== Glycine max GLYMA_15G168700 – Glutaredoxin domain-containing protein [A0A0R4J5C6] ==

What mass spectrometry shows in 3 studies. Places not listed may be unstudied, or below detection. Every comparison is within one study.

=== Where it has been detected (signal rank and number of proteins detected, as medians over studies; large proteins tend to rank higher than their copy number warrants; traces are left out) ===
leaf  #1500 of 7200 (1 study)
radicle  #1600 of 3100 (1 study)
root  #2400 of 5500 (1 study)